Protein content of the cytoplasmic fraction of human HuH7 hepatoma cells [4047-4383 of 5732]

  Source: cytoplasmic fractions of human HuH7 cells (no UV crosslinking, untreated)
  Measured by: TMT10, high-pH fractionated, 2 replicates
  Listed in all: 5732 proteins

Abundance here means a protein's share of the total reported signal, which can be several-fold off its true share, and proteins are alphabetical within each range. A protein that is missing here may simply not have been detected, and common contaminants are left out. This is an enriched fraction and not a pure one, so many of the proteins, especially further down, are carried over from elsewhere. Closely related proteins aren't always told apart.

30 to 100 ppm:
A8MT02 (Small nuclear ribonucleoprotein-associated proteins B and B'); ABCC1 (Multidrug resistance-associated protein 1): annotated in: cell membrane and basolateral cell membrane; ABHD3 (Phospholipase ABHD3); ACTR10 (Actin-related protein 10): annotated in: cytoplasm and cytoskeleton; ADAT1 (tRNA-specific adenosine deaminase 1); ADO (2-aminoethanethiol dioxygenase); ADPGK (ADP-dependent glucokinase): annotated in: secreted; AK6 (Adenylate kinase isoenzyme 6); ALG14 (UDP-N-acetylglucosamine transferase subunit ALG14): annotated in: endoplasmic reticulum; ALKBH4 (Alpha-ketoglutarate-dependent dioxygenase alkB homolog 4): annotated in: cytoplasm and nucleus; ALPK2 (Alpha-protein kinase 2): annotated in: basolateral cell membrane; ANAPC10 (Anaphase-promoting complex subunit 10); ANKMY2 (Ankyrin repeat and MYND domain-containing protein 2): annotated in: cell projection and cilium; APOO (MICOS complex subunit MIC26); ARGLU1 (Arginine and glutamate-rich protein 1): annotated in: nucleus and chromosome; ARL6IP5 (PRA1 family protein 3): annotated in: endoplasmic reticulum and cell membrane.
ARPC5L (Actin-related protein 2/3 complex subunit 5-like protein): annotated in: cytoplasm and cytoskeleton; ARSE (Arylsulfatase E); ARVCF (Armadillo repeat protein deleted in velo-cardio-facial syndrome); ATAD1 (Outer mitochondrial transmembrane helix translocase): annotated in: mitochondrion and peroxisome; ATG3 (Ubiquitin-like-conjugating enzyme ATG3): annotated in: cytoplasm; ATG4B (Cysteine protease ATG4B): annotated in: cytoplasm and cytosol; ATP5SL (ATP synthase subunit s-like protein); ATP6AP2 (Renin receptor); ATP9A (Probable phospholipid-transporting ATPase IIA): annotated in: early endosome membrane and recycling endosome membrane; ATXN3 (Ataxin-3); AUH (Methylglutaconyl-CoA hydratase, mitochondrial): annotated in: mitochondrion; AVEN (Cell death regulator Aven): annotated in: endomembrane system; BAG1 (BAG family molecular chaperone regulator 1); BCAT2 (Branched-chain-amino-acid aminotransferase); BCL2L1 (Bcl-2-like protein 1): annotated in: mitochondrion and cytoplasmic vesicle; BOLA3 (BolA-like protein 3): annotated in: mitochondrion.
BRD9 (Bromodomain-containing protein 9): annotated in: nucleus; BRI3BP (BRI3-binding protein): annotated in: mitochondrion; C11ORF54 (Ester hydrolase C11orf54); C2orf72 (Uncharacterized protein C2orf72); C3orf38 (Uncharacterized protein C3orf38); CACTIN (Splicing factor Cactin): annotated in: nucleus and cytoplasm; CAMLG (Guided entry of tail-anchored proteins factor CAMLG): annotated in: endoplasmic reticulum; CAMSAP3 (Calmodulin-regulated spectrin-associated protein 3): annotated in: cytoplasm and cytoskeleton; CAPN5 (Calpain-5); CARS2 (Probable cysteine--tRNA ligase, mitochondrial): annotated in: mitochondrion; CAV1 (Caveolin); CCDC174 (Coiled-coil domain-containing protein 174): annotated in: nucleus; CCDC92 (Coiled-coil domain-containing protein 92): annotated in: cytoplasm and cytoskeleton; CCN2 (CCN family member 2): annotated in: secreted and extracellular space; CD38 (ADP-ribosyl cyclase/cyclic ADP-ribose hydrolase 1): annotated in: cell surface and membrane; CDAN1 (Codanin-1): annotated in: cytoplasm and nucleus.
CDC123 (Translation initiation factor eIF2 assembly protein): annotated in: cytoplasm; CDC42EP1 (Cdc42 effector protein 1): annotated in: endomembrane system and cytoplasm; CDC42EP4 (Cdc42 effector protein 4): annotated in: endomembrane system and cytoplasm; CDK13 (Cyclin-dependent kinase 13): annotated in: nucleus; CDR2 (Cerebellar degeneration-related protein 2); CEP290 (Centrosomal protein of 290 kDa); CETN3 (Centrin-3); CHTOP (Chromatin target of PRMT1 protein): annotated in: nucleus and nucleolus; CIC (Protein capicua homolog); CLEC16A (Protein CLEC16A): annotated in: endosome membrane and lysosome; CMAS (N-acylneuraminate cytidylyltransferase): annotated in: nucleus; CMBL (Carboxymethylenebutenolidase homolog): annotated in: cytoplasm and cytosol; CNNM3 (Metal transporter CNNM3): annotated in: cell membrane; COA3 (Cytochrome c oxidase assembly factor 3 homolog, mitochondrial): annotated in: mitochondrion; COL5A1 (Collagen alpha-1(V) chain): annotated in: secreted and extracellular space; CPM (Carboxypeptidase M).
CRBN (Protein cereblon); CRIP1 (Cysteine-rich protein 1); CRYZL1 (Quinone oxidoreductase-like protein 1); CSTB (Cystatin-B): annotated in: cytoplasm and nucleus; CYB5R4 (Cytochrome b5 reductase 4): annotated in: endoplasmic reticulum; DCBLD2 (Discoidin, CUB and LCCL domain-containing protein 2): annotated in: membrane; DDX12P (Putative ATP-dependent DNA helicase DDX12): annotated in: nucleus; DDX39B (Spliceosome RNA helicase DDX39B); DDX50 (ATP-dependent RNA helicase DDX50); DDX59 (Probable ATP-dependent RNA helicase DDX59): annotated in: cytoplasm and nucleus; DENND2B (DENN domain-containing protein 2B): annotated in: cytoplasm and cell cortex; DERL1 (Derlin); DERL2 (Derlin-2): annotated in: endoplasmic reticulum; DGAT1 (Diacylglycerol O-acyltransferase 1): annotated in: endoplasmic reticulum; DHRS3 (Short-chain dehydrogenase/reductase 3): annotated in: membrane; DHRS7B (Dehydrogenase/reductase SDR family member 7B).
DHX57 (Putative ATP-dependent RNA helicase DHX57); DIABLO (Diablo homolog, mitochondrial); DPCD (Protein DPCD); DPY19L3 (Probable C-mannosyltransferase DPY19L3); DUSP6 (Dual specificity protein phosphatase 6): annotated in: cytoplasm; E9PI62 (Mitochondrial GTPase 1); ECHDC3 (Enoyl-CoA hydratase domain-containing protein 3, mitochondrial): annotated in: mitochondrion; EMC4 (ER membrane protein complex subunit 4): annotated in: endoplasmic reticulum; ERH (Enhancer of rudimentary homolog): annotated in: nucleus; EXOSC2 (Exosome complex component RRP4); FADD (FAS-associated death domain protein): annotated in: cytoplasm; FADS3 (Fatty acid desaturase 3); FAIM (Fas apoptotic inhibitory molecule 1): annotated in: cytoplasm; FAM151A (Protein FAM151A): annotated in: membrane; FAM210A (Protein FAM210A); FAM98A (Protein FAM98A).
FBXO5 (F-box only protein 5): annotated in: nucleus and cytoplasm; FGD6 (FYVE, RhoGEF and PH domain-containing protein 6): annotated in: cytoplasm and cytoskeleton; FIS1 (Mitochondrial fission 1 protein): annotated in: mitochondrion and peroxisome; FKBP11 (Peptidyl-prolyl cis-trans isomerase); FMOD (Fibromodulin): annotated in: secreted and extracellular space; FOXK2 (Forkhead box protein K2); GALNT10 (Polypeptide N-acetylgalactosaminyltransferase 10): annotated in: Golgi; GATAD2A (Transcriptional repressor p66-alpha): annotated in: nucleus and chromosome; GLE1 (mRNA export factor GLE1): annotated in: nucleus and cytoplasm; GMNN (Geminin); GNL3 (Guanine nucleotide-binding protein-like 3): annotated in: nucleus and nucleolus; GOLT1B (Vesicle transport protein GOT1B): annotated in: Golgi; GORAB (RAB6-interacting golgin): annotated in: cytoplasm and Golgi; GORASP2 (Golgi reassembly-stacking protein 2): annotated in: Golgi and endoplasmic reticulum; GPRIN1 (G protein-regulated inducer of neurite outgrowth 1): annotated in: cell membrane and cell projection; GSTCD (Glutathione S-transferase C-terminal domain-containing protein): annotated in: cytoplasm.
GTF2H1 (General transcription factor IIH subunit 1); GXYLT1 (Glucoside xylosyltransferase 1): annotated in: membrane; H1-2 (Histone H1.2): annotated in: nucleus and chromosome; HABP4 (Intracellular hyaluronan-binding protein 4): annotated in: nucleus and cytoplasm; HDDC2 (5'-deoxynucleotidase HDDC2); HHEX (Hematopoietically-expressed homeobox protein HHEX): annotated in: nucleus and nuclear body; HIBADH (3-hydroxyisobutyrate dehydrogenase, mitochondrial): annotated in: mitochondrion; HMCN1 (Hemicentin-1): annotated in: secreted and extracellular space; HSP90AA4P (Putative heat shock protein HSP 90-alpha A4): annotated in: cytoplasm; HUS1 (Checkpoint protein HUS1): annotated in: nucleus and cytoplasm; IBTK (Inhibitor of Bruton tyrosine kinase); ICMT (Protein-S-isoprenylcysteine O-methyltransferase): annotated in: endoplasmic reticulum; IMP4 (U3 small nucleolar ribonucleoprotein protein IMP4); INPP5F (Phosphatidylinositide phosphatase SAC2): annotated in: membrane and clathrin-coated pit; INTS1 (Integrator complex subunit 1): annotated in: nucleus; INTS12 (Integrator complex subunit 12).
IRAK2 (Interleukin-1 receptor-associated kinase-like 2); ISCU (Iron-sulfur cluster assembly enzyme ISCU, mitochondrial); ITPKC (Inositol-trisphosphate 3-kinase C): annotated in: nucleus and cytoplasm; KAT7 (Histone acetyltransferase KAT7): annotated in: nucleus and chromosome; KATNB1 (Katanin p80 WD40 repeat-containing subunit B1): annotated in: cytoplasm and cytoskeleton; KDELR1 (ER lumen protein-retaining receptor); KLHL25 (Kelch-like protein 25); LATS1 (Serine/threonine-protein kinase LATS1): annotated in: cytoplasm and cytoskeleton; LDAH (Lipid droplet-associated hydrolase); LSM4 (U6 snRNA-associated Sm-like protein LSm4): annotated in: nucleus; MAGI3 (Membrane-associated guanylate kinase, WW and PDZ domain-containing protein 3): annotated in: cell membrane and cell junction; MALSU1 (Mitochondrial assembly of ribosomal large subunit protein 1): annotated in: mitochondrion; MAN2C1 (Alpha-mannosidase 2C1): annotated in: cytoplasm; MAP7D3 (MAP7 domain-containing protein 3): annotated in: cytoplasm and cytoskeleton; MARVELD2 (MARVEL domain-containing protein 2); MASTL (Serine/threonine-protein kinase greatwall): annotated in: cytoplasm and cytoskeleton.
MCOLN1 (Mucolipin-1): annotated in: late endosome membrane and lysosome; MDK (Midkine); MECR (Enoyl-[acyl-carrier-protein] reductase, mitochondrial): annotated in: mitochondrion and cytoplasm; MED16 (Mediator of RNA polymerase II transcription subunit 16): annotated in: nucleus; MED20 (Mediator of RNA polymerase II transcription subunit 20): annotated in: nucleus; MEX3D (RNA-binding protein MEX3D): annotated in: cytoplasm and nucleus; MFF (Mitochondrial fission factor): annotated in: mitochondrion and peroxisome; MGAT2 (Alpha-1,6-mannosyl-glycoprotein 2-beta-N-acetylglucosaminyltransferase): annotated in: Golgi; MICAL2 ([F-actin]-monooxygenase MICAL2): annotated in: nucleus and cytoplasm; MID1 (E3 ubiquitin-protein ligase Midline-1): annotated in: cytoplasm and cytoskeleton; MMS22L (Protein MMS22-like); MOB3A (MOB kinase activator 3A); MRM3 (rRNA methyltransferase 3, mitochondrial): annotated in: mitochondrion; MRPL18 (Large ribosomal subunit protein uL18m): annotated in: mitochondrion; MRPL28 (39S ribosomal protein L28, mitochondrial); MRPL4 (39S ribosomal protein L4, mitochondrial).
MRPL41 (Large ribosomal subunit protein mL41): annotated in: mitochondrion; MRPL42 (39S ribosomal protein L42, mitochondrial); MRPS16 (Small ribosomal subunit protein bS16m): annotated in: mitochondrion; MRPS21 (Small ribosomal subunit protein bS21m): annotated in: mitochondrion; MRRF (Ribosome-recycling factor, mitochondrial): annotated in: mitochondrion; MSN (Moesin): annotated in: cell membrane and cytoplasm; MTERF4 (Transcription termination factor 4, mitochondrial): annotated in: mitochondrion; MTG2 (Mitochondrial ribosome-associated GTPase 2): annotated in: mitochondrion; MTSS2 (Protein MTSS 2): annotated in: cytoplasm and cell projection; MXRA8 (Matrix remodeling-associated protein 8): annotated in: cell membrane and cell junction; MYO1F (Unconventional myosin-If); MYRF (Myelin regulatory factor): annotated in: endoplasmic reticulum and nucleus; NAA35 (N-alpha-acetyltransferase 35, NatC auxiliary subunit): annotated in: cytoplasm; NAT8 (N-acetyltransferase 8): annotated in: endoplasmic reticulum; NAV2 (Neuron navigator 2); NCOA4 (Nuclear receptor coactivator 4): annotated in: cytoplasmic vesicle and autophagosome.
NDRG3 (NDRG family member 3, isoform CRA_c); NDUFAF5 (Arginine-hydroxylase NDUFAF5, mitochondrial): annotated in: mitochondrion; NDUFB6 (NADH dehydrogenase [ubiquinone] 1 beta subcomplex subunit 6): annotated in: mitochondrion; NDUFS5 (NADH dehydrogenase [ubiquinone] iron-sulfur protein 5): annotated in: mitochondrion; NDUFS6 (NADH dehydrogenase [ubiquinone] iron-sulfur protein 6, mitochondrial); NECAP2 (Adaptin ear-binding coat-associated protein 2): annotated in: cytoplasmic vesicle and clathrin-coated vesicle membrane; NFATC3 (Nuclear factor of activated T-cells, cytoplasmic 3): annotated in: cytoplasm and nucleus; NFXL1 (NF-X1-type zinc finger protein NFXL1): annotated in: membrane; NIPA2 (Magnesium transporter NIPA2): annotated in: cell membrane and early endosome; NKAP (NF-kappa-B-activating protein): annotated in: nucleus; NME3 (Nucleoside diphosphate kinase 3): annotated in: mitochondrion and cytoplasm; NOP9 (Nucleolar protein 9); NOTCH2 (Neurogenic locus notch homolog protein 2): annotated in: cell membrane and nucleus; NRBP1 (Nuclear receptor-binding protein): annotated in: cytoplasm and cell cortex; NRM (Nurim); NUDT2 (Bis(5'-nucleosyl)-tetraphosphatase [asymmetrical]).
NUDT21 (Cleavage and polyadenylation specificity factor subunit 5): annotated in: nucleus and cytoplasm; NUFIP1 (FMR1-interacting protein NUFIP1): annotated in: nucleus; NUP85 (Nuclear pore complex protein Nup85); OSTC (Oligosaccharyltransferase complex subunit OSTC): annotated in: endoplasmic reticulum and membrane; OXSM (3-oxoacyl-[acyl-carrier-protein] synthase, mitochondrial): annotated in: mitochondrion; PAPD5 (Non-canonical poly(A) RNA polymerase PAPD5); PCBD1 (Pterin-4-alpha-carbinolamine dehydratase): annotated in: cytoplasm and nucleus; PDE4D (3',5'-cyclic-AMP phosphodiesterase 4D): annotated in: apical cell membrane and cytoplasm; PDF (Peptide deformylase, mitochondrial): annotated in: mitochondrion; PDSS2 (All trans-polyprenyl-diphosphate synthase PDSS2): annotated in: mitochondrion; PEAK1 (Pseudopodium-enriched atypical kinase 1); PGRMC2 (Membrane-associated progesterone receptor component 2): annotated in: membrane and nucleus; PHRF1 (PHD and RING finger domain-containing protein 1); PHYH (Phytanoyl-CoA dioxygenase, peroxisomal); PIK3AP1 (Phosphoinositide 3-kinase adapter protein 1): annotated in: cytoplasm and cell membrane; PITPNM1 (Membrane-associated phosphatidylinositol transfer protein 1): annotated in: cytoplasm and Golgi.
PKN1 (Serine/threonine-protein kinase N1): annotated in: cytoplasm and nucleus; PLEK (Pleckstrin); PLEKHA1 (Pleckstrin homology domain-containing family A member 1): annotated in: cytoplasm and cell membrane; POLB (DNA polymerase beta); POLD2 (DNA polymerase delta subunit 2); POLR2M (DNA-directed RNA polymerase II subunit GRINL1A): annotated in: nucleus; PPP2R2D (Serine/threonine-protein phosphatase 2A 55 kDa regulatory subunit B delta isoform): annotated in: cytoplasm; PPP2R5E (Serine/threonine-protein phosphatase 2A 56 kDa regulatory subunit epsilon isoform): annotated in: cytoplasm; PPT2 (HCG1999928, isoform CRA_a); PRCP (Lysosomal Pro-X carboxypeptidase): annotated in: lysosome; PRMT3 (Protein arginine N-methyltransferase 3): annotated in: cytoplasm and cytosol; PTBP3 (Polypyrimidine tract-binding protein 3); PUS3 (tRNA pseudouridine(38/39) synthase): annotated in: nucleus; QPCTL (Glutaminyl-peptide cyclotransferase-like protein): annotated in: Golgi; R3HCC1 (R3H and coiled-coil domain-containing protein 1); R3HDM1 (R3H domain-containing protein 1).
RABEP2 (Rab GTPase-binding effector protein 2): annotated in: cytoplasm and early endosome; RAD17 (Cell cycle checkpoint protein RAD17); RASSF7 (Ras association domain-containing protein 7); RBM27 (RNA-binding protein 27): annotated in: cytoplasm and nucleus; RBM47 (RNA-binding protein 47): annotated in: nucleus and cytoplasm; RC3H1 (Roquin-1): annotated in: cytoplasm and p-body; RETREG3 (Reticulophagy regulator 3): annotated in: endoplasmic reticulum; RFC1 (Replication factor C subunit 1): annotated in: nucleus; RFT1 (Protein RFT1 homolog); RGS12 (Regulator of G-protein signaling 12): annotated in: nucleus and cytoplasm; RHOC (Rho-related GTP-binding protein RhoC): annotated in: cell membrane and cleavage furrow; RHOT2 (Mitochondrial Rho GTPase 2): annotated in: mitochondrion; RNF113A (E3 ubiquitin-protein ligase RNF113A): annotated in: nucleus; RPAIN (RPA-interacting protein): annotated in: cytoplasm and nucleus; RPP40 (Ribonuclease P 40kDa subunit, isoform CRA_c); RPRD1B (Regulation of nuclear pre-mRNA domain-containing protein 1B): annotated in: nucleus.
RPS27 (Small ribosomal subunit protein eS27): annotated in: cytoplasm and nucleus; RPS29 (Small ribosomal subunit protein uS14): annotated in: cytoplasm and cytosol; RPUSD2 (Pseudouridylate synthase RPUSD2); RSF1 (Remodeling and spacing factor 1): annotated in: nucleus; RSL24D1 (Probable ribosome biogenesis protein RLP24): annotated in: nucleus and nucleolus; S100A11 (Protein S100-A11): annotated in: cytoplasm and nucleus; SCAMP2 (Secretory carrier-associated membrane protein 2): annotated in: Golgi and recycling endosome membrane; SCAPER (S phase cyclin A-associated protein in the endoplasmic reticulum): annotated in: endoplasmic reticulum and nucleus; SCYL3 (Protein-associating with the carboxyl-terminal domain of ezrin): annotated in: cytoplasm and Golgi; SECISBP2 (Selenocysteine insertion sequence-binding protein 2); SERINC3 (Serine incorporator 3): annotated in: cell membrane and Golgi; SFSWAP (Splicing factor, suppressor of white-apricot homolog): annotated in: nucleus; SFXN5 (Sideroflexin-5): annotated in: mitochondrion; SH3BGRL2 (SH3 domain-binding glutamic acid-rich-like protein 2): annotated in: nucleus; SH3D19 (SH3 domain-containing protein 19); SH3GLB2 (Endophilin-B2).
SH3PXD2A (SH3 and PX domain-containing protein 2A); SHROOM1 (Protein Shroom1); SIL1 (Nucleotide exchange factor SIL1); SIPA1 (Signal-induced proliferation-associated protein 1): annotated in: nucleus and cytoplasm; SIRPA (Tyrosine-protein phosphatase non-receptor type substrate 1): annotated in: membrane; SMAP2 (Stromal membrane-associated protein 2); SMARCA4 (Transcription activator BRG1); SMCO4 (Single-pass membrane and coiled-coil domain-containing protein 4); SNU13 (NHP2-like protein 1); SP1 (Transcription factor Sp1): annotated in: nucleus and cytoplasm; SP100 (Nuclear autoantigen Sp-100): annotated in: nucleus and pml body; SPECC1 (Cytospin-B): annotated in: nucleus and membrane; SPG11 (Spatacsin); SREBF2 (Sterol regulatory element-binding protein 2): annotated in: endoplasmic reticulum and Golgi; SRSF9 (Serine/arginine-rich-splicing factor 9); SSFA2 (Sperm-specific antigen 2).
SSR1 (Translocon-associated protein subunit alpha): annotated in: endoplasmic reticulum; SSU72 (RNA polymerase II subunit A C-terminal domain phosphatase SSU72): annotated in: nucleus and cytoplasm; STK11IP (Serine/threonine-protein kinase 11-interacting protein): annotated in: cytoplasm; STK38L (Serine/threonine-protein kinase 38-like): annotated in: cytoplasm and cytoskeleton; STX6 (Syntaxin-6): annotated in: Golgi and recycling endosome membrane; SUN1 (SUN domain-containing protein 1); SURF1 (Surfeit locus protein 1): annotated in: mitochondrion; SURF2 (Surfeit locus protein 2); SZRD1 (SUZ RNA-binding domain-containing); TADA3 (Transcriptional adapter 3): annotated in: nucleus; TAF6 (Transcription initiation factor TFIID subunit 6); TAOK3 (Serine/threonine-protein kinase TAO3): annotated in: cytoplasm and cell membrane; TBC1D10A (TBC1 domain family member 10A); TBC1D14 (TBC1 domain family member 14); TBC1D25 (TBC1 domain family member 25): annotated in: cytoplasm and cytoplasmic vesicle; TBCEL (Tubulin-specific chaperone cofactor E-like protein): annotated in: cytoplasm and cytoskeleton.
TCEA3 (Transcription elongation factor A protein 3): annotated in: nucleus; TDRKH (Tudor and KH domain-containing protein); TFB2M (Dimethyladenosine transferase 2, mitochondrial): annotated in: mitochondrion; TGFBR3 (Transforming growth factor beta receptor type 3): annotated in: cell membrane and secreted; TGFBRAP1 (Transforming growth factor-beta receptor-associated protein 1): annotated in: cytoplasm and early endosome; TMA7 (Translation machinery-associated protein 7); TMEM160 (Transmembrane protein 160): annotated in: mitochondrion; TMEM260 (Protein O-mannosyl-transferase TMEM260): annotated in: endoplasmic reticulum and membrane; TMEM41A (Transmembrane protein 41A): annotated in: membrane; TMEM87B (Transmembrane protein 87B): annotated in: Golgi; TMEM9 (Transmembrane protein 9); TNFAIP2 (Tumor necrosis factor alpha-induced protein 2); TONSL (Tonsoku-like protein): annotated in: nucleus and chromosome; TPP1 (Tripeptidyl-peptidase 1): annotated in: lysosome and melanosome; TPST1 (Protein-tyrosine sulfotransferase 1): annotated in: Golgi; TRABD (TraB domain-containing protein).
TRAFD1 (TRAF-type zinc finger domain-containing protein 1); TRAPPC1 (Trafficking protein particle complex subunit 1); TRAPPC11 (Trafficking protein particle complex subunit 11): annotated in: Golgi; TRAPPC2L (Trafficking protein particle complex subunit 2-like protein); TRIT1 (tRNA dimethylallyltransferase): annotated in: mitochondrion and cytoplasm; TTC28 (Tetratricopeptide repeat protein 28); TTC38 (Tetratricopeptide repeat protein 38); TTC39C (Tetratricopeptide repeat protein 39C); UAP1L1 (UDP-N-acetylhexosamine pyrophosphorylase-like protein 1); UBAC2 (Ubiquitin-associated domain-containing protein 2): annotated in: endoplasmic reticulum; UBXN6 (UBX domain-containing protein 6): annotated in: cytoplasm and cytosol; UNC93B1 (Protein unc-93 homolog B1): annotated in: endoplasmic reticulum and endosome; UQCRQ (Cytochrome b-c1 complex subunit 8): annotated in: mitochondrion; URI1 (Unconventional prefoldin RPB5 interactor 1): annotated in: nucleus and cytoplasm; USP3 (Ubiquitin carboxyl-terminal hydrolase 3); USP33 (Ubiquitin carboxyl-terminal hydrolase 33): annotated in: cytoplasm and perinuclear region.
UVRAG (UV radiation resistance-associated gene protein); VKORC1L1 (Vitamin K epoxide reductase complex subunit 1-like protein 1): annotated in: endoplasmic reticulum; VTI1A (Vesicle transport through interaction with t-SNAREs homolog 1A): annotated in: cytoplasmic vesicle and Golgi; WDR7 (WD repeat-containing protein 7); WIPI1 (WD repeat domain phosphoinositide-interacting protein 1); WRNIP1 (ATPase WRNIP1): annotated in: nucleus and cytoplasm; WTAP (Pre-mRNA-splicing regulator WTAP): annotated in: nucleus and nucleoplasm; XXYLT1 (Xyloside xylosyltransferase 1); YIPF6 (Protein YIPF6): annotated in: Golgi; YRDC (Threonylcarbamoyl-AMP synthase): annotated in: cytoplasm and mitochondrion; ZBTB10 (Zinc finger and BTB domain-containing protein 10): annotated in: nucleus; ZDHHC20 (Palmitoyltransferase); ZNF277 (Zinc finger protein 277): annotated in: nucleus; ZNF574 (HCG1643764, isoform CRA_b); ZNF593 (Zinc finger protein 593): annotated in: nucleus and nucleolus; ZNF93 (Zinc finger protein 93): annotated in: nucleus.
ZSWIM8 (Zinc finger SWIM domain-containing protein 8): annotated in: cytoplasm and cytosol.